**PP_1908 – Peptidase, putative, Pseudomonas putida [Q88LM2]**

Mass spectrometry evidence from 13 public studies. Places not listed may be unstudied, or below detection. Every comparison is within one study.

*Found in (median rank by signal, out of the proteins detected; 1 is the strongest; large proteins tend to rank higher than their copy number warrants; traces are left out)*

• cultured cells: #790 of 2000 (13 studies, middle half 670 to 1000)

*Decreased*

• gacA deletion vs parent strain [engineered Pseudomonas putida KT2440 strain 2162 cells]: 4x (n=4)
• acetate-evolved clone vs parental strain, both grown in 100 mM acetate [genome-reduced Pseudomonas putida KT2440 SEM1.4 cells grown on acetate minimal medium]: 3.9x (n=4)
• gacA E197K and fabB L77P double mutant vs parental strain, both grown in 100 mM acetate [genome-reduced Pseudomonas putida KT2440 SEM1.4 cells grown on acetate minimal medium]: 1.8x (n=4)